Proteins in whole unstimulated human saliva at baseline of an experimental gingivitis study (rows 1–275 of 825)

Whole unstimulated saliva was collected from healthy adults at the baseline visit, before gingival inflammation was induced experimentally. Experimental gingivitis is produced by withholding oral hygiene so that dental plaque builds up and the gums become inflamed. The saliva was digested with trypsin and its proteins quantified by label-free mass spectrometry.

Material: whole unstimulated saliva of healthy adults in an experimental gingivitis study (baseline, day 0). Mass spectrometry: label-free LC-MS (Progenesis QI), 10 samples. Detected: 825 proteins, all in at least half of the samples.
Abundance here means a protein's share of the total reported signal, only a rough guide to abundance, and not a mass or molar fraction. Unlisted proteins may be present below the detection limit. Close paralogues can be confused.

  AMY2B Alpha-amylase 2B [11%]
  CST1 Cystatin-SN [11%]
  SMR3B Submaxillary gland androgen-regulated protein 3B [10%]
  ALB Albumin [8.5%]
  IGKC Immunoglobulin kappa constant [7.2%]
  IGHA1/CPED1 Immunoglobulin heavy constant alpha 1 [6.7%]
  IGHA2 Immunoglobulin heavy constant alpha 2 [3.8%]
  MUC5B Mucin-5B [3.1%]
  CSTB Cystatin-B [2.7%]
  CST4 Cystatin-S [2.4%]
  PRH1 Salivary acidic proline-rich phosphoprotein 1/2 [2.3%]
  PIGR Polymeric immunoglobulin receptor [2.3%]
  IGLC6 Immunoglobulin lambda constant 6 [1.8%]
  PIP Prolactin-inducible protein [1.2%]
  AZGP1 Zinc-alpha-2-glycoprotein [1.2%]
  ZG16B Pancreatic adenocarcinoma up-regulated factor [1.2%]
  CST2 Cystatin-SA [0.89%]
  CST5 Cystatin-D [0.85%]
  JCHAIN Immunoglobulin J chain [0.81%]
  IGHG1 Immunoglobulin heavy constant gamma 1 [0.77%]
  LEG1 Protein LEG1 homolog [0.66%]
  BPIFB2 BPI fold-containing family B member 2 [0.64%]
  DMBT1 Scavenger receptor cysteine-rich domain-containing protein DMBT1 [0.61%]
  ACTB Actin, cytoplasmic 1 [0.54%]
  IGLL5 Immunoglobulin lambda-like polypeptide 5 [0.48%]
  LYZ Lysozyme C [0.47%]
  KLK12 Kallikrein-12 [0.45%]
  SPRR3 Small proline-rich protein 3 [0.45%]
  ACTG1 Actin, cytoplasmic 2 [0.37%]
  ENO1/ENO3 Alpha-enolase [0.37%]
  PRB1 Basic salivary proline-rich protein 1 [0.36%]
  PRB2 Basic salivary proline-rich protein 2 [0.36%]
  LTF Lactotransferrin [0.28%]
  LCN1/LCN1P1 Lipocalin-1 [0.28%]
  DSC2 Desmocollin-2 [0.28%]
  GSTP1 Glutathione S-transferase P [0.27%]
  BPIFB1 BPI fold-containing family B member 1 [0.24%]
  GAPDH Glyceraldehyde-3-phosphate dehydrogenase [0.24%]
  FABP5/FABP5P3 Fatty acid-binding protein 5 [0.23%]
  HP Haptoglobin [0.21%]
  BPIFA2 BPI fold-containing family A member 2 [0.21%]
  CA6 Carbonic anhydrase 6 [0.21%]
  B2M Beta-2-microglobulin [0.21%]
  TXN Thioredoxin [0.19%]
  WFDC2 WAP four-disulfide core domain protein 2 [0.19%]
  PFN1 Profilin-1 [0.19%]
  TFF3 Trefoil factor 3 [0.18%]
  CRISP3/CRISP2 Cysteine-rich secretory protein 3 [0.18%]
  TPI1 Triosephosphate isomerase [0.18%]
  A2ML1 Alpha-2-macroglobulin-like protein 1 [0.18%]
  CST3 Cystatin-C [0.18%]
  LCN2 Neutrophil gelatinase-associated lipocalin [0.17%]
  IGHG2 Immunoglobulin heavy constant gamma 2 [0.17%]
  TCN1 Transcobalamin-1 [0.16%]
  A2M Alpha-2-macroglobulin [0.15%]
  PPIA Peptidyl-prolyl cis-trans isomerase A [0.15%]
  FCGBP IgGFc-binding protein [0.15%]
  IGHG4 Immunoglobulin heavy constant gamma 4 [0.14%]
  PRB4 Basic salivary proline-rich protein 4 [0.14%]
  DEFA1/DEFA3 Neutrophil defensin 1 [0.14%]
  KLK1 Kallikrein-1 [0.13%]
  S100A8 Protein S100-A8 [0.13%]
  TMSB4X Thymosin beta-4 [0.13%]
  CFL1/CFL2 Cofilin-1 [0.13%]
  SPRR1A Cornifin-A [0.12%]
  CTSG Cathepsin G [0.12%]
  ADAMTS2 A disintegrin and metalloproteinase with thrombospondin motifs 2 [0.12%]
  LPO/ZNF574 Lactoperoxidase [0.11%]
  SFN 14-3-3 protein sigma [0.1%]
  PRDX1 Peroxiredoxin-1 [0.099%]
  MUC7 Mucin-7 [0.098%]
  TKT/TKTL1/TKTL2 Transketolase [0.098%]
  SPRR1B Cornifin-B [0.092%]
  CRNN Cornulin [0.089%]
  P4HB Protein disulfide-isomerase [0.089%]
  HBB/HBE1/HBG1/… Hemoglobin subunit beta [0.088%]
  ANXA1 Annexin A1 [0.088%]
  STATH Statherin [0.086%]
  HPX Hemopexin [0.086%]
  SERPINB1 Leukocyte elastase inhibitor [0.085%]
  IGLC7 Immunoglobulin lambda constant 7 [0.082%]
  PGK1/PGK2 Phosphoglycerate kinase 1 [0.08%]
  S100A9 Protein S100-A9 [0.076%]
  LYPD3 Ly6/PLAUR domain-containing protein 3 [0.075%]
  GC Vitamin D-binding protein [0.074%]
  IGHG3 Immunoglobulin heavy constant gamma 3 [0.071%]
  HSPA1B/HSPA1A/HSPA6 Heat shock 70 kDa protein 1B [0.07%]
  DSG3 Desmoglein-3 [0.069%]
  IGKV2-30 Immunoglobulin kappa variable 2-30 [0.069%]
  LDHA/LDHC/LDHAL6A/… L-lactate dehydrogenase A chain [0.069%]
  C3/PRKCSH/CAPS2 Complement C3 [0.068%]
  SERPINB3/SERPINI2 Serpin B3 [0.067%]
  GPI Glucose-6-phosphate isomerase [0.066%]
  IGKV1-5 Immunoglobulin kappa variable 1-5 [0.065%]
  PRR4 Proline-rich protein 4 [0.065%]
  LGALS3BP Galectin-3-binding protein [0.064%]
  IGLV3-21 Immunoglobulin lambda variable 3-21 [0.063%]
  IGHM Immunoglobulin heavy constant mu [0.062%]
  SLPI Antileukoproteinase [0.062%]
  RHOA/RHOC/RHOB Transforming protein RhoA [0.061%]
  HBA1 Hemoglobin subunit alpha [0.061%]
  IGHV3-23 Immunoglobulin heavy variable 3-23 [0.059%]
  IGLV3-25 Immunoglobulin lambda variable 3-25 [0.057%]
  IGHV4-34/IGHV4-59 Immunoglobulin heavy variable 4-34 [0.057%]
  CLU/PHLDB2 Clusterin [0.057%]
  YWHAZ 14-3-3 protein zeta/delta [0.056%]
  GSN Gelsolin [0.055%]
  CALML3 Calmodulin-like protein 3 [0.054%]
  AZU1 Azurocidin [0.052%]
  TALDO1 Transaldolase [0.051%]
  ARHGDIB Rho GDP-dissociation inhibitor 2 [0.05%]
  DBI Acyl-CoA-binding protein [0.05%]
  IGKV3-20 Immunoglobulin kappa variable 3-20 [0.048%]
  PRTN3 Myeloblastin [0.048%]
  TIMP1 Metalloproteinase inhibitor 1 [0.046%]
  TGM3 Protein-glutamine gamma-glutamyltransferase E [0.046%]
  IGKV2D-28 Immunoglobulin kappa variable 2D-28 [0.045%]
  PRDX5 Peroxiredoxin-5, mitochondrial [0.044%]
  CORO1A Coronin-1A [0.044%]
  IGHV3-7/IGHV3-9 Immunoglobulin heavy variable 3-7 [0.043%]
  PRDX6 Peroxiredoxin-6 [0.043%]
  MYH9/MYH10/MYH11/… Myosin-9 [0.043%]
  PGAM1/PGAM2/PGAM4 Phosphoglycerate mutase 1 [0.042%]
  FGG Fibrinogen gamma chain [0.04%]
  IGKV4-1 Immunoglobulin kappa variable 4-1 [0.04%]
  NUCB2 Nucleobindin-2 [0.04%]
  CSTA Cystatin-A [0.039%]
  LGALS3 Galectin-3 [0.039%]
  IGKV3-15 Immunoglobulin kappa variable 3-15 [0.038%]
  QSOX1 Sulfhydryl oxidase 1 [0.037%]
  MMP9 Matrix metalloproteinase-9 [0.037%]
  DSG1 Desmoglein-1 [0.037%]
  PKM/PKLR Pyruvate kinase PKM [0.036%]
  H2BC15/H2BC12/H2BC12L/… Histone H2B type 1-N [0.036%]
  PEBP1 Phosphatidylethanolamine-binding protein 1 [0.036%]
  HSPA8/HSPA2 Heat shock cognate 71 kDa protein [0.035%]
  SERPINB5 Serpin B5 [0.035%]
  PGD 6-phosphogluconate dehydrogenase, decarboxylating [0.035%]
  SH3BGRL3 SH3 domain-binding glutamic acid-rich-like protein 3 [0.035%]
  EZR/CROCC Ezrin [0.035%]
  PRB3 Basic salivary proline-rich protein 3 [0.035%]
  IGLV3-19 Immunoglobulin lambda variable 3-19 [0.034%]
  HSPA5 Endoplasmic reticulum chaperone BiP [0.034%]
  ARHGDIA Rho GDP-dissociation inhibitor 1 [0.034%]
  ALDOA Fructose-bisphosphate aldolase A [0.034%]
  CAP1/CAP2 Adenylyl cyclase-associated protein 1 [0.033%]
  GRN Progranulin [0.033%]
  GDI2 Rab GDP dissociation inhibitor beta [0.032%]
  H2AC20/H2AC11/H2AC7/… Histone H2A type 2-C [0.032%]
  CALM1 Calmodulin [0.031%]
  MDH1 Malate dehydrogenase, cytoplasmic [0.031%]
  H4C1 Histone H4 [0.031%]
  LCP1/BANK1 Plastin-2 [0.031%]
  LTA4H Leukotriene A-4 hydrolase [0.03%]
  IGKV3-11 Immunoglobulin kappa variable 3-11 [0.03%]
  FUT6/FUT5 4-galactosyl-N-acetylglucosaminide 3-alpha-L-fucosyltransferase FUT6 [0.029%]
  CAPZA1 F-actin-capping protein subunit alpha-1 [0.028%]
  MSN Moesin [0.028%]
  UBB/UBC/RPS27A/… Polyubiquitin-B [0.028%]
  FGB Fibrinogen beta chain [0.027%]
  ACTR3/ACTR3B Actin-related protein 3 [0.027%]
  AHSG Alpha-2-HS-glycoprotein [0.027%]
  ADIRF Adipogenesis regulatory factor [0.027%]
  TGM1 Protein-glutamine gamma-glutamyltransferase K [0.026%]
  PRDX2 Peroxiredoxin-2 [0.026%]
  PRR27 Proline-rich protein 27 [0.026%]
  SPRR2A/SPRR2B Small proline-rich protein 2A [0.026%]
  SOD1 Superoxide dismutase [Cu-Zn] [0.025%]
  APOH Beta-2-glycoprotein 1 [0.025%]
  SPINK5 Serine protease inhibitor Kazal-type 5 [0.025%]
  HSPB1 Heat shock protein beta-1 [0.024%]
  CES2 Cocaine esterase [0.024%]
  SBSN Suprabasin [0.024%]
  IGKV1D-12 Immunoglobulin kappa variable 1D-12 [0.023%]
  IGHV3-53 Immunoglobulin heavy variable 3-53 [0.022%]
  FAM3D Protein FAM3D [0.022%]
  ALDOC Fructose-bisphosphate aldolase C [0.022%]
  CP Ceruloplasmin [0.022%]
  A1BG Alpha-1B-glycoprotein [0.022%]
  PARK7 Parkinson disease protein 7 [0.021%]
  CAPG Macrophage-capping protein [0.021%]
  SLURP1 Secreted Ly-6/uPAR-related protein 1 [0.021%]
  MUC2 Mucin-2 [0.02%]
  RNASE1 Ribonuclease pancreatic [0.02%]
  MPO/EPX Myeloperoxidase [0.02%]
  SERPINA1/SERPINA2 Alpha-1-antitrypsin [0.02%]
  TXNDC17 Thioredoxin domain-containing protein 17 [0.02%]
  SPRR2E/SPRR2F Small proline-rich protein 2E [0.019%]
  H2AC4/H2AC25/H2AC6 Histone H2A type 1-B/E [0.019%]
  MIF Macrophage migration inhibitory factor [0.019%]
  ERO1A ERO1-like protein alpha [0.019%]
  MDH2 Malate dehydrogenase, mitochondrial [0.018%]
  CD59 CD59 glycoprotein [0.018%]
  NME2/NME2P1 Nucleoside diphosphate kinase B [0.018%]
  CTSD Cathepsin D [0.018%]
  APOA1 Apolipoprotein A-I [0.018%]
  BASP1 Brain acid soluble protein 1 [0.017%]
  IGKV1-16 Immunoglobulin kappa variable 1-16 [0.017%]
  CAT Catalase [0.017%]
  ELANE Neutrophil elastase [0.017%]
  PYGL/PYGM Glycogen phosphorylase, liver form [0.016%]
  PGLYRP1 Peptidoglycan recognition protein 1 [0.016%]
  NPC2 NPC intracellular cholesterol transporter 2 [0.016%]
  CRABP2 Cellular retinoic acid-binding protein 2 [0.016%]
  TAGLN2 Transgelin-2 [0.015%]
  ALDH3A1/ALDH1A2/ALDH2/… Aldehyde dehydrogenase, dimeric NADP-preferring [0.015%]
  FUT3 3-galactosyl-N-acetylglucosaminide 4-alpha-L-fucosyltransferase FUT3 [0.015%]
  CFB Complement factor B [0.015%]
  PTGR1 Prostaglandin reductase 1 [0.015%]
  SPARCL1 SPARC-like protein 1 [0.015%]
  CTSB Cathepsin B [0.015%]
  NPEPPS/NPEPPSL1 Puromycin-sensitive aminopeptidase [0.015%]
  P04434 Ig kappa chain V-III region VH [0.014%]
  C4B Complement C4-B [0.014%]
  CLC Galectin-10 [0.014%]
  ACTN4/ACTN3 Alpha-actinin-4 [0.014%]
  LRG1 Leucine-rich alpha-2-glycoprotein [0.014%]
  PGM2 Phosphopentomutase [0.013%]
  IGKV2D-40 Immunoglobulin kappa variable 2D-40 [0.013%]
  SPRR2D Small proline-rich protein 2D [0.013%]
  FAM25A/FAM25C/FAM25G Protein FAM25A [0.013%]
  IGHV1-46/IGHV1-69 Immunoglobulin heavy variable 1-46 [0.012%]
  S100A11 Protein S100-A11 [0.012%]
  LACRT Extracellular glycoprotein lacritin [0.012%]
  CES1/CES1P1 Liver carboxylesterase 1 [0.011%]
  PSAP Prosaposin [0.011%]
  ARPC2 Actin-related protein 2/3 complex subunit 2 [0.011%]
  IGLV1-47/IGLV2-8/IGLV1-44 Immunoglobulin lambda variable 1-47 [0.011%]
  WDR1 WD repeat-containing protein 1 [0.011%]
  IGLV1-51 Immunoglobulin lambda variable 1-51 [0.011%]
  CALR Calreticulin [0.011%]
  NAMPT Nicotinamide phosphoribosyltransferase [0.011%]
  CDA Cytidine deaminase [0.011%]
  S100A7/S100A7A Protein S100-A7 [0.011%]
  PNP Purine nucleoside phosphorylase [0.011%]
  VAT1 Synaptic vesicle membrane protein VAT-1 homolog [0.011%]
  SERPINB13 Serpin B13 [0.01%]
  TMPRSS11D Transmembrane protease serine 11D [0.01%]
  CALML5 Calmodulin-like protein 5 [0.01%]
  H2AC21/H2AC1 Histone H2A type 2-B [0.01%]
  SERPINA3 Alpha-1-antichymotrypsin [0.01%]
  CD9 CD9 antigen [0.01%]
  ARF3/ARF4/ARF1/… ADP-ribosylation factor 3 [0.01%]
  PRSS8 Prostasin [0.0099%]
  IGHV1-2 Immunoglobulin heavy variable 1-2 [0.0099%]
  KLK11 Kallikrein-11 [0.0098%]
  ENDOU Uridylate-specific endoribonuclease [0.0097%]
  GOT1 Aspartate aminotransferase, cytoplasmic [0.0097%]
  IGHV3-48 Immunoglobulin heavy variable 3-48 [0.0097%]
  ARPC5 Actin-related protein 2/3 complex subunit 5 [0.0096%]
  NCCRP1 F-box only protein 50 [0.0096%]
  ARPC4 Actin-related protein 2/3 complex subunit 4 [0.0094%]
  CD14 Monocyte differentiation antigen CD14 [0.0093%]
  ECM1 Extracellular matrix protein 1 [0.0091%]
  SCGB1A1 Uteroglobin [0.0091%]
  GOLM1 Golgi membrane protein 1 [0.009%]
  VIM/PRPH Vimentin [0.009%]
  FGA Fibrinogen alpha chain [0.0087%]
  ORM1 Alpha-1-acid glycoprotein 1 [0.0086%]
  FOLR1 Folate receptor alpha [0.0085%]
  ADSS2 Adenylosuccinate synthetase isozyme 2 [0.0084%]
  PPIB Peptidyl-prolyl cis-trans isomerase B [0.0084%]
  EEF1A1P5/EEF1A1/EEF1A2 Putative elongation factor 1-alpha-like 3 [0.0084%]
  KLK13 Kallikrein-13 [0.0084%]
  CPE Carboxypeptidase E [0.0082%]
  KRT1/KRT86/GFAP/… Keratin, type II cytoskeletal 1 [0.0082%]
  RNH1 Ribonuclease inhibitor [0.0082%]
  RPE Ribulose-phosphate 3-epimerase [0.0082%]
  CS Citrate synthase, mitochondrial [0.008%]
  HOPX Homeodomain-only protein [0.0078%]
  PDIA3 Protein disulfide-isomerase A3 [0.0078%]
  HEBP2 Heme-binding protein 2 [0.0078%]
  KNG1 Kininogen-1 [0.0077%]
  RNASE2 Non-secretory ribonuclease [0.0076%]
  CAPN1 Calpain-1 catalytic subunit [0.0074%]

Secreted salivary gland products lead the list: alpha-amylase, the S-type cystatins, submaxillary gland androgen-regulated protein 3B, proline-rich proteins and mucin-5B. Albumin, secretory IgA chains with the J chain and polymeric immunoglobulin receptor, and IgG reflect serum exudate and mucosal immunity. Shed oral epithelial cells add cytoplasmic proteins such as actins, enolase and GAPDH, and squamous markers such as small proline-rich protein 3 and involucrin.